## Arabidopsis thaliana BGLU8 – Beta-glucosidase 8 [Q67XN2]

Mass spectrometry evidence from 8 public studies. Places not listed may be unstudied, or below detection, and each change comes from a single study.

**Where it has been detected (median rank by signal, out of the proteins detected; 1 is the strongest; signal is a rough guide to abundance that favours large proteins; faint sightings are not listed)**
leaf [rank 1600 of 2800 (1 study)]
whole plant [rank 2400 of 4300 (1 study)]
seed [rank 3500 of 7800 (1 study)]
seedling [rank 3400 of 6100 (3 studies, 2400 to 3400)]

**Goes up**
150 mM NaCl for 2 days vs untreated, in Col-0 [seedlings of Arabidopsis thaliana Col-0]: 2.7x (n=3)

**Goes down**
nitrogen starvation vs control with nitrogen [Arabidopsis thaliana Col-0 plants]: 1.6x (n=4)
nitrogen starvation vs control with nitrogen, in atg5 knockout [Arabidopsis thaliana plants]: 2.2x (n=4)
nitrogen starvation vs control with nitrogen, in atg7 knockout [Arabidopsis thaliana plants]: 2x (n=4)